**VITISV_030870 (Annexin) in Vitis vinifera**

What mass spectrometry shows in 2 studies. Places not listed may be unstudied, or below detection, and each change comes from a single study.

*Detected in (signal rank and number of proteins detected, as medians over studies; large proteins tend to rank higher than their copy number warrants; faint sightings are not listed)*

- berry skin (Vitis vinifera with Vitis berlandieri with Vitis riparia) — rank 88 of 1000 (1 study)
- berry skin (Vitis vinifera with Vitis labrusca) — rank 180 of 820 (1 study)
- berry skin — rank 210 of 1000 (1 study)
- leaf petiole (Vitis vinifera with Grapevine red blotch virus) — rank 720 of 4000 (1 study)
- leaf petiole — rank 900 of 3900 (1 study)